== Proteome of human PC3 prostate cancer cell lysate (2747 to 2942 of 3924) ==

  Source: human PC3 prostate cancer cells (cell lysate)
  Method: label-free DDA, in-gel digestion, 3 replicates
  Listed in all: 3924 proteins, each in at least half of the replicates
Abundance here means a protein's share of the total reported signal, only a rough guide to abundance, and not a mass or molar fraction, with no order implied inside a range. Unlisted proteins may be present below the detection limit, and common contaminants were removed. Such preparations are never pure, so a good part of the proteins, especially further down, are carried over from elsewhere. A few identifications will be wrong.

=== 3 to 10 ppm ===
  ABCD1 – ATP-binding cassette sub-family D member 1	usual location: peroxisome and mitochondrion
  ABTB3 – Ankyrin repeat- and BTB/POZ domain-containing protein 3	usual location: membrane
  ACAA1 – 3-ketoacyl-CoA thiolase, peroxisomal	usual location: peroxisome
  ACP2 – Lysosomal acid phosphatase	usual location: lysosome
  ACY1 – Aminoacylase-1	usual location: cytoplasm
  ADAM17 – Disintegrin and metalloproteinase domain-containing protein 17	usual location: cell membrane
  ADPGK – ADP-dependent glucokinase	usual location: secreted
  AKR1C3 – Aldo-keto reductase family 1 member C3	usual location: cytoplasm
  AKT1 – RAC-alpha serine/threonine-protein kinase	usual location: cytoplasm and nucleus
  ANAPC7 – Anaphase-promoting complex subunit 7	usual location: cytoplasm and cytoskeleton
  ANKHD1 – Ankyrin repeat and KH domain-containing protein 1	usual location: cytoplasm
  ARFIP1 – Arfaptin-1	usual location: Golgi
  ATAD3B – ATPase family AAA domain-containing protein 3B	usual location: mitochondrion
  ATL2 – Atlastin-2	usual location: endoplasmic reticulum
  ATP6V0A1 – V-type proton ATPase 116 kDa subunit a 1	usual location: cytoplasmic vesicle and clathrin-coated vesicle membrane
  AUP1 – Lipid droplet-regulating VLDL assembly factor AUP1	usual location: endoplasmic reticulum and lipid droplet
  BAZ1B – Tyrosine-protein kinase BAZ1B	usual location: nucleus
  BOLA2 – BolA-like protein 2	usual location: cytoplasm and nucleus
  BTD – Biotinidase	usual location: secreted and extracellular space
  CBFB – Core-binding factor subunit beta	usual location: nucleus
  CBL – E3 ubiquitin-protein ligase CBL	usual location: cytoplasm and cell membrane
  CCNK – Cyclin-K	usual location: nucleus
  CD2AP – CD2-associated protein	usual location: cytoplasm and cytoskeleton
  CD81 – CD81 antigen	usual location: cell membrane and basolateral cell membrane
  CDK2 – Cyclin-dependent kinase 2	usual location: cytoplasm and cytoskeleton
  CHCHD3 – MICOS complex subunit MIC19	usual location: mitochondrion and cytoplasm
  CLCC1 – Chloride channel CLIC-like protein 1	usual location: endoplasmic reticulum
  CLINT1 – Clathrin interactor 1	usual location: cytoplasm and perinuclear region
  CLPX – ATP-dependent clpX-like chaperone, mitochondrial	usual location: mitochondrion
  CLU – Clusterin	usual location: secreted and cytoplasm
  CNOT10 – CCR4-NOT transcription complex subunit 10	usual location: cytoplasm and nucleus
  COPS7B – COP9 signalosome complex subunit 7b	usual location: cytoplasm and nucleus
  CPVL – Probable serine carboxypeptidase CPVL
  CSK – Tyrosine-protein kinase CSK	usual location: cytoplasm and cell membrane
  CTBS – Di-N-acetylchitobiase	usual location: lysosome
  DAGLB – Diacylglycerol lipase-beta	usual location: cell membrane
  DDR1 – Epithelial discoidin domain-containing receptor 1	usual location: cell membrane and secreted
  DDX20 – Probable ATP-dependent RNA helicase DDX20	usual location: cytoplasm and nucleus
  DHRS3 – Short-chain dehydrogenase/reductase 3	usual location: membrane
  DLG5 – Disks large homolog 5	usual location: cell junction and cell membrane
  DLGAP5 – Disks large-associated protein 5	usual location: nucleus and cytoplasm
  DNAJB2 – DnaJ homolog subfamily B member 2	usual location: cytoplasm and nucleus
  DNAJC5 – DnaJ homolog subfamily C member 5	usual location: cytoplasm and cytosol
  DNASE2 – Deoxyribonuclease-2-alpha	usual location: lysosome
  DUT – Deoxyuridine 5'-triphosphate nucleotidohydrolase, mitochondrial	usual location: nucleus and mitochondrion
  ELAVL4 – ELAV-like protein 4	usual location: cytoplasm and perikaryon
  EML3 – Echinoderm microtubule-associated protein-like 3	usual location: cytoplasm and cytoskeleton
  EXOSC2 – Exosome complex component RRP4	usual location: cytoplasm and nucleus
  EXOSC3 – Exosome complex component RRP40	usual location: cytoplasm and nucleus
  FAF1 – FAS-associated factor 1	usual location: nucleus
  FAM120C – Constitutive coactivator of PPAR-gamma-like protein 2
  FAM3C – Protein FAM3C	usual location: secreted and cytoplasmic vesicle
  FARP1 – FERM, ARHGEF and pleckstrin domain-containing protein 1	usual location: cell membrane and synapse
  FBN2 – Fibrillin-2	usual location: secreted and extracellular space
  FBXO2 – F-box only protein 2	usual location: cytoplasm and microsome membrane
  FCGBP – IgGFc-binding protein	usual location: secreted
  FKBP11 – Peptidyl-prolyl cis-trans isomerase FKBP11	usual location: membrane
  FNDC3A – Fibronectin type-III domain-containing protein 3A	usual location: Golgi
  GAPVD1 – GTPase-activating protein and VPS9 domain-containing protein 1	usual location: membrane and endosome
  GBA2 – Non-lysosomal glucosylceramidase	usual location: endoplasmic reticulum and Golgi
  GFM2 – Ribosome-releasing factor 2, mitochondrial	usual location: mitochondrion
  GLIPR2 – Golgi-associated plant pathogenesis-related protein 1	usual location: Golgi
  GOLGA1 – Golgin subfamily A member 1	usual location: Golgi and cytoplasmic vesicle
  GPX8 – Probable glutathione peroxidase 8	usual location: membrane
  GRN – Progranulin	usual location: secreted and lysosome
  HAT1 – Histone acetyltransferase type B catalytic subunit	usual location: nucleus and mitochondrion
  HGFAC – Hepatocyte growth factor activator serine protease	usual location: secreted
  HOOK1 – Protein Hook homolog 1	usual location: cytoplasm and cytoskeleton
  HTT – Huntingtin	usual location: cytoplasm and nucleus
  IFI16 – Gamma-interferon-inducible protein 16	usual location: nucleus and cytoplasm
  IFIT3 – Interferon-induced protein with tetratricopeptide repeats 3	usual location: cytoplasm and mitochondrion
  ILK – Scaffold protein ILK	usual location: cell junction and focal adhesion
  INSR – Insulin receptor	usual location: cell membrane and late endosome
  INTS2 – Integrator complex subunit 2	usual location: nucleus and cytoplasm
  KCTD5 – BTB/POZ domain-containing protein KCTD5	usual location: cytoplasm and cytosol
  KIAA2013 – Uncharacterized protein KIAA2013	usual location: membrane
  KIDINS220 – Kinase D-interacting substrate of 220 kDa	usual location: membrane and late endosome
  KIF1A – Kinesin-like protein KIF1A	usual location: cytoplasm and cytoskeleton
  KIF2A – Kinesin-like protein KIF2A	usual location: cytoplasm and cytoskeleton
  KLK3 – Prostate-specific antigen	usual location: secreted
  LETMD1 – LETM1 domain-containing protein 1	usual location: mitochondrion and nucleus
  LIG1 – DNA ligase 1	usual location: nucleus
  LIMA1 – LIM domain and actin-binding protein 1	usual location: cytoplasm and cell junction
  LRPAP1 – Alpha-2-macroglobulin receptor-associated protein	usual location: rough endoplasmic reticulum lumen and endoplasmic reticulum
  LYPLA2 – Acyl-protein thioesterase 2	usual location: cytoplasm
  MAGED1 – Melanoma-associated antigen D1	usual location: cytoplasm and cell membrane
  MAIP1 – m-AAA protease-interacting protein 1, mitochondrial	usual location: mitochondrion
  MAN1A2 – Mannosyl-oligosaccharide 1,2-alpha-mannosidase IB	usual location: Golgi
  MAP2 – Microtubule-associated protein 2	usual location: cytoplasm and cytoskeleton
  MARK2 – Serine/threonine-protein kinase MARK2	usual location: cell membrane and cytoplasm
  MARS2 – Methionine--tRNA ligase, mitochondrial	usual location: mitochondrion
  MECP2 – Methyl-CpG-binding protein 2	usual location: nucleus
  MIA2 – Melanoma inhibitory activity protein 2	usual location: endoplasmic reticulum
  MKI67 – Proliferation marker protein Ki-67	usual location: chromosome and nucleus
  MPI – Mannose-6-phosphate isomerase	usual location: cytoplasm
  MRPL2 – Large ribosomal subunit protein uL2m	usual location: mitochondrion
  MRPL46 – Large ribosomal subunit protein mL46	usual location: mitochondrion
  MRPL47 – Large ribosomal subunit protein uL29m	usual location: mitochondrion
  MRPS17 – Small ribosomal subunit protein uS17m	usual location: mitochondrion
  MTPN – Myotrophin	usual location: cytoplasm and nucleus
  NCCRP1 – F-box only protein 50	usual location: cytoplasm
  NFIX – Nuclear factor 1 X-type	usual location: nucleus
  NIT1 – Deaminated glutathione amidase	usual location: mitochondrion and cytoplasm
  NTMT1 – N-terminal Xaa-Pro-Lys N-methyltransferase 1	usual location: nucleus
  NUDT3 – Diphosphoinositol polyphosphate phosphohydrolase 1	usual location: cytoplasm and nucleus
  NUP153 – Nuclear pore complex protein Nup153	usual location: nucleus and nuclear pore complex
  NUP50 – Nuclear pore complex protein Nup50	usual location: nucleus and nuclear pore complex
  OGFR – Opioid growth factor receptor	usual location: cytoplasm and nucleus
  ORC3 – Origin recognition complex subunit 3	usual location: nucleus and chromosome
  ORMDL3 – ORM1-like protein 3	usual location: endoplasmic reticulum
  OTULIN – Ubiquitin thioesterase otulin	usual location: cytoplasm
  PALS1 – Protein PALS1	usual location: Golgi and cell membrane
  PAM – Peptidyl-glycine alpha-amidating monooxygenase	usual location: cytoplasmic vesicle and secretory vesicle membrane
  PAPSS2 – Bifunctional 3'-phosphoadenosine 5'-phosphosulfate synthase 2
  PARN – Poly(A)-specific ribonuclease PARN	usual location: nucleus and cytoplasm
  PARP10 – Protein mono-ADP-ribosyltransferase PARP10	usual location: nucleus and nucleolus
  PFKFB3 – 6-phosphofructo-2-kinase/fructose-2,6-bisphosphatase 3
  PHKA1 – Phosphorylase b kinase regulatory subunit alpha, skeletal muscle isoform	usual location: cell membrane
  PLCB4 – 1-phosphatidylinositol 4,5-bisphosphate phosphodiesterase beta-4	usual location: cell membrane
  PLSCR3 – Phospholipid scramblase 3	usual location: mitochondrion and nucleus
  PML – Protein PML	usual location: nucleus and nucleoplasm
  PNO1 – RNA-binding protein PNO1	usual location: nucleus and nucleolus
  POLR2C – DNA-directed RNA polymerase II subunit RPB3	usual location: nucleus
  POP1 – Ribonucleases P/MRP protein subunit POP1	usual location: nucleus and nucleolus
  PPP1R3D – Protein phosphatase 1 regulatory subunit 3D
  PRMT3 – Protein arginine N-methyltransferase 3	usual location: cytoplasm and cytosol
  PRORP – Mitochondrial ribonuclease P catalytic subunit	usual location: mitochondrion
  PTPMT1 – Phosphatidylglycerophosphatase and protein-tyrosine phosphatase 1	usual location: mitochondrion
  RAB27A – Ras-related protein Rab-27A	usual location: membrane and melanosome
  RANBP3 – Ran-binding protein 3	usual location: cytoplasm and nucleus
  RBBP5 – Retinoblastoma-binding protein 5	usual location: nucleus
  REEP6 – Receptor expression-enhancing protein 6	usual location: endoplasmic reticulum and cytoplasmic vesicle
  RING1 – E3 ubiquitin-protein ligase RING1	usual location: nucleus
  RNF149 – E3 ubiquitin-protein ligase RNF149	usual location: membrane
  RNF20 – E3 ubiquitin-protein ligase BRE1A	usual location: nucleus
  RPAP1 – RNA polymerase II-associated protein 1	usual location: nucleus
  RPL32 – Large ribosomal subunit protein eL32	usual location: cytoplasm
  RPLP1 – Large ribosomal subunit protein P1
  RPS5 – Small ribosomal subunit protein uS7	usual location: cytoplasm and nucleus
  SACS – Sacsin	usual location: cytoplasm
  SAR1B – Small COPII coat GTPase SAR1B	usual location: endoplasmic reticulum and Golgi
  SBNO1 – Protein strawberry notch homolog 1	usual location: nucleus
  SCO1 – Protein SCO1 homolog, mitochondrial	usual location: mitochondrion
  SDE2 – Splicing regulator SDE2	usual location: nucleus and cytoplasm
  SDF4 – 45 kDa calcium-binding protein	usual location: Golgi and cytoplasm
  SEC24B – Protein transport protein Sec24B	usual location: cytoplasmic vesicle and copii-coated vesicle membrane
  SEZ6L2 – Seizure 6-like protein 2	usual location: cell membrane and endoplasmic reticulum
  SH3GLB1 – Endophilin-B1	usual location: cytoplasm and Golgi
  SHPK – Sedoheptulokinase	usual location: cytoplasm
  SIN3A – Paired amphipathic helix protein Sin3a	usual location: nucleus and nucleolus
  SLC25A16 – Solute carrier family 25 member 16	usual location: mitochondrion
  SLC39A7 – Zinc transporter SLC39A7	usual location: endoplasmic reticulum and Golgi
  SLC4A7 – Sodium bicarbonate cotransporter 3	usual location: basolateral cell membrane and apical cell membrane
  SMAP2 – Stromal membrane-associated protein 2	usual location: cytoplasm
  SMARCA1 – SWI/SNF-related matrix-associated actin-dependent regulator of chromatin subfamily A member 1	usual location: nucleus and chromosome
  SMARCC1 – SWI/SNF complex subunit SMARCC1	usual location: nucleus and cytoplasm
  SMARCD2 – SWI/SNF-related matrix-associated actin-dependent regulator of chromatin subfamily D member 2	usual location: nucleus
  SNRPA – U1 small nuclear ribonucleoprotein A	usual location: nucleus
  SNRPF – Small nuclear ribonucleoprotein F	usual location: cytoplasm and cytosol
  SRRM1 – Serine/arginine repetitive matrix protein 1	usual location: nucleus
  STAT3 – Signal transducer and activator of transcription 3	usual location: cytoplasm and nucleus
  STK39 – STE20/SPS1-related proline-alanine-rich protein kinase	usual location: cytoplasm and nucleus
  STRBP – Spermatid perinuclear RNA-binding protein	usual location: cytoplasm
  SULF2 – Extracellular sulfatase Sulf-2	usual location: endoplasmic reticulum and Golgi
  SUOX – Sulfite oxidase, mitochondrial	usual location: mitochondrion
  TANC2 – Protein TANC2	usual location: cell projection and dendritic spine
  TBCC – Tubulin-specific chaperone C	usual location: cytoplasm
  TEX264 – Testis-expressed protein 264	usual location: endoplasmic reticulum and cytoplasmic vesicle
  TFB2M – Dimethyladenosine transferase 2, mitochondrial	usual location: mitochondrion
  THOC1 – THO complex subunit 1	usual location: nucleus and nucleoplasm
  THOC6 – THO complex subunit 6	usual location: nucleus
  TIMM23 – Mitochondrial import inner membrane translocase subunit Tim23	usual location: mitochondrion
  TMED3 – Transmembrane emp24 domain-containing protein 3	usual location: endoplasmic reticulum and Golgi
  TMEM30A – Cell cycle control protein 50A	usual location: membrane and cell membrane
  TOR1AIP2 – Torsin-1A-interacting protein 2	usual location: endoplasmic reticulum and nucleus
  TP53BP1 – TP53-binding protein 1	usual location: nucleus and chromosome
  TRAPPC8 – Trafficking protein particle complex subunit 8	usual location: Golgi
  TRMT6 – tRNA (adenine(58)-N(1))-methyltransferase non-catalytic subunit TRM6	usual location: nucleus
  TTC27 – Tetratricopeptide repeat protein 27
  TTYH3 – Protein tweety homolog 3	usual location: cell membrane
  TXNDC9 – Thioredoxin domain-containing protein 9	usual location: cytoplasm and nucleus
  UACA – Uveal autoantigen with coiled-coil domains and ankyrin repeats	usual location: nucleus and cytoplasm
  UBAP2L – Ubiquitin-associated protein 2-like	usual location: nucleus and chromosome
  UBL4A – Ubiquitin-like protein 4A	usual location: cytoplasm and cytosol
  UTP18 – U3 small nucleolar RNA-associated protein 18 homolog	usual location: nucleus and nucleolus
  UTP3 – Something about silencing protein 10	usual location: nucleus and nucleolus
  VAC14 – Protein VAC14 homolog	usual location: endosome membrane and microsome membrane
  VARS2 – Valine--tRNA ligase, mitochondrial	usual location: mitochondrion
  VRK1 – Serine/threonine-protein kinase VRK1	usual location: nucleus and cytoplasm
  WDR44 – WD repeat-containing protein 44	usual location: cytoplasm and cytosol
  XPNPEP3 – Xaa-Pro aminopeptidase 3	usual location: mitochondrion and cytoplasm
  XPO6 – Exportin-6	usual location: nucleus and cytoplasm
  YIPF2 – Protein YIPF2	usual location: Golgi and late endosome membrane
  ZFYVE16 – Zinc finger FYVE domain-containing protein 16	usual location: cytoplasm and early endosome membrane
  ZNF207 – BUB3-interacting and GLEBS motif-containing protein ZNF207	usual location: nucleus and chromosome
  ZWILCH – Protein zwilch homolog	usual location: chromosome and centromere